**Mus musculus Acin1 – Apoptotic chromatin condensation inducer in the nucleus [Q9JIX8] (entries 1 to 260 of 520)**

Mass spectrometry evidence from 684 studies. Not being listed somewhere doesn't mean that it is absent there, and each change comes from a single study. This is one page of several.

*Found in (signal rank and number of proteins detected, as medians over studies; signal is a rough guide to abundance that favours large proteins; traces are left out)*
- intestinal crypt (Paneth cell-enriched): rank 44 of 1000 (1 study)
- induced regulatory T cells: rank 110 of 3800 (1 study)
- colon epithelium (Mus musculus with Citrobacter rodentium): rank 150 of 6300 (1 study)
- MH22a cells: rank 210 of 6300 (1 study)
- B cells: rank 210 of 6000 (3 studies, 140 to 310)
- inhibitory forebrain neurons: rank 180 of 3800 (1 study)
- cerebral microvessels: rank 140 of 2300 (1 study)
- spleen B cells: rank 260 of 5900 (2 studies, 250 to 270)
- activated CD4+ T cells: rank 240 of 4600 (2 studies, 220 to 260)
- ML-1 cells: rank 290 of 7000 (1 study)
- lymph node T cells: rank 320 of 7000 (1 study)
- skin fibroblasts: rank 290 of 5400 (1 study)
- B16-F10 cells: rank 340 of 7400 (1 study)
- spermatocytes: rank 350 of 7000 (1 study)
- intestinal smooth muscle: rank 130 of 960 (1 study)
- NSC-34 cells: rank 350 of 6300 (1 study)
- intestinal villus: rank 140 of 1000 (1 study)
- naive CD8+ T cells: rank 320 of 4700 (2 studies, 230 to 400)
- embryo head: rank 400 of 7400 (1 study)
- activated B cells: rank 420 of 7800 (2 studies, 340 to 490)
- preMegE bone marrow progenitors: rank 320 of 4200 (1 study)
- blood progenitor cells: rank 460 of 8300 (1 study)
- T cells: rank 370 of 5100 (4 studies, 190 to 920)
- Th2 cells: rank 440 of 7200 (2 studies, 380 to 500)
- preCFU-E bone marrow progenitors: rank 350 of 4400 (1 study)
- bone marrow pro/pre-B cells: rank 350 of 4200 (1 study)
- activated splenocytes: rank 390 of 5000 (1 study)
- Hoxb8-FL cells: rank 280 of 2600 (1 study)
- hematopoietic stem cells: rank 220 of 1500 (3 studies, 160 to 270)
- spermatogonia: rank 440 of 5900 (2 studies, 370 to 510)
- spleen T cells: rank 330 of 3300 (1 study)
- posterior presomitic mesoderm: rank 500 of 7400 (1 study)
- naive CD4+ T cells: rank 350 of 3500 (4 studies, 210 to 540)
- anterior presomitic mesoderm: rank 530 of 7500 (1 study)
- LLC cells: rank 450 of 5500 (1 study)
- intestine: rank 540 of 7600 (3 studies, 350 to 870)
- CD4+ T cells: rank 490 of 6100 (9 studies, middle half 280 to 710)
- somites: rank 550 of 7500 (1 study)
- liver sinusoidal endothelial cells: rank 540 of 6500 (1 study)
- AML cells: rank 500 of 5600 (1 study)
- round spermatids: rank 530 of 6100 (2 studies, 260 to 800)
- blood basophils: rank 410 of 3700 (1 study)
- dendritic cells: rank 170 of 560 (1 study)
- cortical neurons (Mus musculus with West Nile virus): rank 510 of 4800 (1 study)
- MutuDC cells: rank 590 of 6400 (1 study)
- bone marrow inflammatory monocytes: rank 600 of 6700 (1 study)
- bone marrow neutrophils: rank 470 of 4000 (3 studies, 280 to 540)
- neural retina: rank 600 of 6200 (2 studies, 370 to 820)
- CD8+ T cells: rank 640 of 6500 (15 studies, middle half 580 to 950)
- B16 cells: rank 600 of 5600 (1 study)
- lung tumor: rank 560 of 5000 (2 studies, 420 to 710)
- peritoneal exudate cells: rank 550 of 4700 (1 study)
- bone marrow monocytes: rank 520 of 4100 (1 study)
- femur: rank 660 of 6200 (1 study)
- pancreatic epithelial cells: rank 610 of 5400 (1 study)
- forebrain: rank 730 of 7600 (1 study)
- splenic CD4+ T cells: rank 350 of 1700 (1 study)
- fibroblasts: rank 700 of 6400 (2 studies, 680 to 710)
- muscle satellite cells: rank 450 of 2700 (1 study)
- forebrain excitatory neurons: rank 600 of 4700 (1 study)
- alveolar type 2 cells: rank 540 of 3700 (1 study)
- retina: rank 500 of 3100 (15 studies, middle half 380 to 810)
- LSK hematopoietic stem and progenitor cells: rank 350 of 1500 (1 study)
- glomerular endothelial cells: rank 570 of 4000 (1 study)
- neocortex: rank 650 of 5100 (1 study)
- spinal cord stem cell cultures: rank 640 of 4900 (1 study)
- Th17 cells: rank 630 of 4600 (2 studies, 240 to 1000)
- pancreatic cancer cells: rank 790 of 7100 (1 study)
- thymus: rank 830 of 7800 (3 studies, 830 to 1900)
- kidney medullary cells: rank 610 of 4200 (1 study)
- mast cells: rank 770 of 6600 (1 study)
- intestinal epithelial cells: rank 810 of 7300 (1 study)
- leukemia stem cells: rank 740 of 6100 (2 studies, 560 to 930)
- CLU177 cells: rank 620 of 4100 (1 study)
- stomach: rank 850 of 7700 (3 studies, 500 to 2200)
- pelvis: rank 760 of 6100 (1 study)
- lung neutrophils: rank 620 of 4000 (2 studies, 580 to 650)
- spleen: rank 790 of 6300 (12 studies, middle half 470 to 1100)
- cytotoxic T cells: rank 800 of 6600 (5 studies, 710 to 820)
- neural progenitor cells: rank 680 of 4600 (2 studies, 600 to 760)
- Neuro-2a cells: rank 720 of 5200 (4 studies, 460 to 1300)
- forearm bone: rank 810 of 6400 (1 study)
- spinal cord macrophages: rank 920 of 8400 (1 study)
- ovary: rank 840 of 6900 (2 studies, 810 to 870)
- intestinal organoids: rank 680 of 4600 (3 studies, 540 to 1100)
- head: rank 780 of 5800 (1 study)
- mIMCD-3 cells: rank 730 of 5100 (2 studies, 500 to 970)
- peritoneal mast cells: rank 710 of 4700 (1 study)
- BMA3.1A7 cells: rank 780 of 5500 (1 study)
- cortical thymic epithelial cells: rank 570 of 2900 (1 study)
- N9 microglia: rank 850 of 6300 (1 study)
- abscess interface (Mus musculus with Staphylococcus aureus): rank 500 of 2200 (1 study)
- muscle stem cells: rank 830 of 5900 (2 studies, 680 to 980)
- Ba/F3 cells: rank 760 of 4900 (3 studies, 580 to 950)
- cortical astrocytes: rank 890 of 6500 (1 study)
- embryonic stem cells: rank 780 of 4900 (26 studies, middle half 710 to 940)
- thalamus: rank 1000 of 8800 (1 study)
- dorsal root ganglion macrophages: rank 480 of 1900 (1 study)
- GT1-7 cells: rank 720 of 4200 (1 study)
- colon epithelial cells: rank 760 of 4700 (5 studies, 320 to 1300)
- hepatoma cells: rank 1000 of 8600 (1 study)
- rod photoreceptors: rank 370 of 1100 (1 study)
- T-cell blasts: rank 740 of 4100 (1 study)
- astrocytes: rank 950 of 6800 (2 studies, 940 to 960)
- marginal zone B cells: rank 810 of 4900 (1 study)
- splenic marginal zone B cells: rank 810 of 4900 (1 study)
- J774A.1 cells: rank 900 of 5900 (1 study)
- Y1 cells: rank 680 of 3400 (1 study)
- cortical GFP-negative cells: rank 740 of 3900 (2 studies, 720 to 760)
- primary myoblasts: rank 850 of 5000 (2 studies, 400 to 1300)
- neuroblastoma tumor: rank 1100 of 8200 (2 studies, 560 to 1600)
- mesangial cells: rank 710 of 3500 (1 study)
- E0771 cells: rank 940 of 6000 (1 study)
- intestinal crypts: rank 750 of 3800 (2 studies, 400 to 1100)
- cortical neurons: rank 880 of 5200 (8 studies, middle half 670 to 1300)
- colon (Mus musculus with Citrobacter rodentium): rank 860 of 4700 (1 study)
- gastric epithelial cells: rank 820 of 4400 (1 study)
- pluripotent stem cells: rank 1000 of 7000 (1 study)
- LM3 cells: rank 960 of 5800 (1 study)
- Paneth cells (Mus musculus with Salmonella enterica): rank 850 of 4600 (1 study)
- iKras PDAC cells: rank 910 of 5100 (1 study)
- CGR8 cells: rank 990 of 6000 (1 study)
- Paneth cells: rank 860 of 4600 (1 study)
- cecal submucosal edema: rank 580 of 2100 (1 study)
- microglia: rank 960 of 5600 (10 studies, middle half 620 to 1200)
- blastocyst: rank 860 of 4400 (3 studies, 790 to 1700)
- dentate gyrus granule cell layer: rank 790 of 3700 (1 study)
- macrophages: rank 960 of 5500 (2 studies, 950 to 970)
- hepatocytes: rank 940 of 5300 (4 studies, 310 to 1100)
- immortalized bone marrow-derived macrophages: rank 860 of 4400 (5 studies, 760 to 1100)
- kidney abscess (Mus musculus with Staphylococcus aureus): rank 600 of 2100 (1 study)
- kidney glomerulus: rank 1200 of 8800 (1 study)
- gastruloids: rank 940 of 5000 (1 study)
- lung fibroblasts: rank 1100 of 7100 (1 study)
- C2C12 myotubes: rank 980 of 5400 (2 studies, 880 to 1100)
- NIH-3T3 cells: rank 910 of 4600 (8 studies, middle half 800 to 1200)
- IMG microglial cells: rank 1200 of 7700 (2 studies)
- diaphragm: rank 1100 of 6100 (1 study)
- spinal cord neural stem cells: rank 1000 of 5400 (1 study)
- BV-2 cells: rank 1100 of 6000 (5 studies, 950 to 2800)
- tail tendon: rank 660 of 2300 (1 study)
- sublingual gland: rank 870 of 3900 (1 study)
- glomeruli: rank 1400 of 9700 (1 study)
- mammary tumor cells: rank 740 of 2800 (2 studies, 700 to 780)
- kidney cortex: rank 600 of 1800 (1 study)
- RAW264.7 cells: rank 1000 of 4900 (5 studies, 340 to 1000)
- ileum: rank 1100 of 6100 (1 study)
- MIN6 cells: rank 1100 of 5600 (2 studies)
- synovial fluid cells: rank 820 of 3100 (1 study)
- natural killer cells: rank 990 of 4600 (2 studies, 490 to 1500)
- calvaria: rank 1000 of 4600 (1 study)
- γδT17 cells: rank 1200 of 6100 (1 study)
- pre-B cells: rank 820 of 3000 (2 studies, 670 to 980)
- neural stem cells: rank 920 of 3600 (4 studies, 520 to 1200)
- MEF cells: rank 1100 of 5100 (1 study)
- distal colon: rank 1200 of 6000 (1 study)
- osteoclasts: rank 940 of 3400 (1 study)
- pancreatic islets: rank 1400 of 7200 (4 studies, 720 to 1400)
- proximal colon: rank 1200 of 5900 (1 study)
- colon absorptive progenitor cells: rank 660 of 1600 (1 study)
- cerebellum: rank 1200 of 5500 (9 studies, middle half 1200 to 1500)
- cone photoreceptors: rank 540 of 1100 (1 study)
- primary neurons: rank 1600 of 9200 (1 study)
- cardiac outflow tract: rank 1300 of 6200 (1 study)
- jejunum: rank 1400 of 6700 (2 studies, 1300 to 1500)
- small intestine epithelium: rank 1100 of 4200 (2 studies, 1000 to 1200)
- EpH4 cells: rank 730 of 1800 (1 study)
- testis: rank 1300 of 5900 (7 studies, 230 to 1500)
- Renca cells: rank 520 of 920 (1 study)
- pericytes: rank 1200 of 5000 (1 study)
- fetal liver HSPCs: rank 1100 of 3800 (1 study)
- mini-oocytes: rank 1400 of 6000 (1 study)
- embryonic fibroblasts: rank 1200 of 4700 (25 studies, middle half 790 to 1500)
- bone marrow: rank 1200 of 4400 (4 studies, 770 to 1800)
- colon crypt stem cells: rank 710 of 1600 (1 study)
- lung: rank 1300 of 5700 (19 studies, middle half 940 to 1700)
- cardiac endothelial cells: rank 830 of 2100 (1 study)
- colon enterocytes: rank 700 of 1500 (1 study)
- large intestine: rank 1600 of 7300 (1 study)
- type II pneumocytes: rank 740 of 1600 (1 study)
- podocytes: rank 1400 of 5500 (2 studies, 850 to 1900)
- immortalized macrophages: rank 1100 of 3400 (2 studies)
- bone marrow-derived macrophages: rank 1400 of 5600 (10 studies, middle half 880 to 1800)
- cortical projection neurons: rank 710 of 1400 (1 study)
- submandibular gland: rank 1200 of 3900 (1 study)
- tenocytes: rank 1500 of 6200 (1 study)
- cerebral cortex: rank 1500 of 6300 (11 studies, middle half 990 to 2000)
- hippocampal CA pyramidal cell layer: rank 1200 of 3800 (1 study)
- TtT/GF cells: rank 850 of 2000 (1 study)
- adipose tissue: rank 1600 of 6500 (1 study)
- nucleus pulposus: rank 1300 of 4300 (1 study)
- C2C12 cells: rank 1500 of 6100 (2 studies, 1400 to 1700)
- brain endothelial cells: rank 1300 of 4300 (5 studies, 800 to 2500)
- epididymal white adipose tissue: rank 1400 of 5500 (4 studies, 1100 to 4200)
- skin: rank 1000 of 2700 (3 studies, 790 to 1400)
- AML12 cells: rank 1300 of 4100 (3 studies, 1100 to 1400)
- kidney: rank 1500 of 5800 (20 studies, middle half 1100 to 1800)
- lung tumor-derived cells: rank 860 of 1800 (1 study)
- paw skin: rank 1700 of 6900 (2 studies, 1600 to 1800)
- Hoxb8 progenitor cells: rank 1400 of 4800 (1 study)
- lung adenocarcinoma cells: rank 1500 of 5500 (1 study)
- cancer-associated fibroblasts: rank 1500 of 5500 (1 study)
- forepaw: rank 1200 of 3500 (1 study)
- hippocampal neurons: rank 1800 of 7300 (2 studies, 1700 to 1800)
- RIL-175 cells: rank 900 of 1900 (1 study)
- liver endothelial cells: rank 1300 of 4100 (1 study)
- cecum: rank 1300 of 4200 (1 study)
- Pfa1 cells: rank 1300 of 4100 (1 study)
- colon secretory progenitor cells: rank 720 of 1100 (1 study)
- reprogrammed hepatocytes: rank 1300 of 3800 (1 study)
- heart left ventricle: rank 1500 of 5000 (3 studies, 1100 to 2300)
- hepatocellular carcinoma tumor: rank 720 of 1100 (1 study)
- preosteoclasts: rank 1600 of 5600 (1 study)
- small intestine: rank 1700 of 6000 (2 studies, 1200 to 2200)
- cardiomyocytes: rank 1700 of 5800 (2 studies, 1300 to 2000)
- liver: rank 1600 of 5100 (79 studies, middle half 1100 to 2100)
- small cell lung cancer cells: rank 1700 of 5700 (1 study)
- NCU10K cells: rank 1400 of 3600 (1 study)
- hematopoietic progenitor cells: rank 1800 of 6600 (1 study)
- embryonic cerebral cortex: rank 1800 of 6200 (2 studies, 1500 to 2100)
- cortical cultures: rank 1200 of 2700 (2 studies, 400 to 2000)
- kidney tubules: rank 1800 of 6100 (2 studies, 1700 to 2000)
- thoracic aorta: rank 2100 of 7900 (1 study)
- alveolar macrophages: rank 1500 of 4000 (1 study)
- liver-recruited macrophages: rank 1600 of 4600 (1 study)
- cultured microglia: rank 2000 of 7000 (1 study)
- bEnd.3 cells: rank 1800 of 5300 (2 studies, 1400 to 2100)
- heart: rank 1700 of 4800 (16 studies, middle half 1100 to 2700)
- CT26 cells: rank 1100 of 2100 (1 study)
- glomerulus: rank 1600 of 4200 (5 studies, 1300 to 1700)
- Hoxb8-derived macrophages: rank 1600 of 4300 (1 study)
- olfactory bulb: rank 1500 of 3600 (3 studies, 1200 to 1700)
- back skin: rank 1500 of 3600 (1 study)
- pancreas: rank 2100 of 7400 (2 studies, 1900 to 2400)
- lens: rank 1400 of 3100 (2 studies, 1300 to 1500)
- cortical cultures (Mus musculus with Human alphaherpesvirus 1): rank 1600 of 4100 (1 study)
- blood myeloid cells: rank 2000 of 6000 (1 study)
- muscle: rank 1500 of 3500 (1 study)
- brain: rank 1900 of 5800 (34 studies, middle half 1100 to 2400)
- Pfa1 embryonic fibroblasts: rank 1100 of 1900 (1 study)
- midbrain: rank 1800 of 5100 (1 study)
- gonadal white adipocytes: rank 2300 of 7600 (1 study)
- oocytes: rank 1800 of 4800 (2 studies, 1000 to 2600)
- calvarial osteoblasts: rank 1800 of 4800 (1 study)
- prefrontal cortex: rank 2000 of 5600 (4 studies, 1600 to 2300)
- pancreatic cancer organoids: rank 1900 of 5100 (1 study)
- bone marrow-derived dendritic cells: rank 1400 of 2900 (2 studies, 1100 to 1800)
- frontal cortex: rank 2000 of 5400 (2 studies)
- peritoneal macrophages: rank 2200 of 6800 (1 study)
- splenic red pulp macrophages: rank 2200 of 6400 (1 study)
- embryo: rank 2000 of 5400 (2 studies, 810 to 3200)
- primary hepatocytes: rank 1900 of 4900 (2 studies, 670 to 3200)
- tendon: rank 1700 of 3600 (1 study)
- mixed forebrain culture: rank 1600 of 3300 (1 study)
- dorsal root ganglion: rank 2500 of 7900 (3 studies, 1800 to 2800)
- reticulocytes: rank 1400 of 2500 (1 study)
- skeletal muscle: rank 1800 of 3700 (6 studies, 740 to 3600)
- subcutaneous white adipose tissue: rank 2300 of 6100 (3 studies, 2200 to 3700)
- monocytic MDSCs: rank 1300 of 1900 (1 study)
- hippocampus: rank 2100 of 5000 (25 studies, middle half 1900 to 2700)